## Fanconi anemia core complex-associated protein 24 (FAAP24), Homo sapiens

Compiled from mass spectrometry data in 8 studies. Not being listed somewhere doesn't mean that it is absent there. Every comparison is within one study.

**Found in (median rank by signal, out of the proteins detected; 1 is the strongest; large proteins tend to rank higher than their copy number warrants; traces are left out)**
• 1321N1 cells — rank 3300 of 11000 (1 study)
• HEK293T cells — rank 4500 of 7600 (1 study)
• A549 cells — rank 4800 of 7900 (1 study)
• Flp-In 293 cells — rank 5300 of 7700 (1 study)
• T-REx-293 cells — rank 6200 of 8900 (1 study)

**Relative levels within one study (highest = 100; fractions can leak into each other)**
• MDA-MB-157 cells 100, CAL-51 cells 74, BT-20 cells 69, HCC1143 cells 65, down to T47D cells 44
• MOLT-17 cells 100, Kasumi-10 cells 95, DND-41 cells 78, KOPN-8 cells 77, down to COG-LL-402h cells 31

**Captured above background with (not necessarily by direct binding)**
• anti-HA pull-downs from human cultured cells arrested in mitosis with nocodazole and treated with BI-2536 | PLK1-3HA pull-down vs control pull-down | 6.4-fold (n=6)